# Chlamydomonas reinhardtii CHLRE_04g212300v5 – PPM-type phosphatase domain-containing protein

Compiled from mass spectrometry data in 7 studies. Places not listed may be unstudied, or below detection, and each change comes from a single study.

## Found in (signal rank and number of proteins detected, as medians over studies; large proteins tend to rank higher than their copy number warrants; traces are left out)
- cultured cells [no. 2200 of 5300 (5 studies, 1300 to 4500)]

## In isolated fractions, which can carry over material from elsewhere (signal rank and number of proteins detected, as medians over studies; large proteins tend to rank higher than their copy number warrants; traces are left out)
- cultured cells, lipid droplets [no. 31 of 390 (1 study)]

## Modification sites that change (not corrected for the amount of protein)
- S270 phosphorylation (CHLRE_04g212300v5): high light for 24 h vs normal light, in Chlamydomonas reinhardtii cells grown photoautotrophically in TP medium (strains CC-124, CC-125 and CC-4375 IFT46::YFP): 3.2× higher (n=12)
- S270 phosphorylation (CHLRE_04g212300v5): PetD ΔN vs wild type, in Chlamydomonas reinhardtii cells: 1.8× higher (n=4)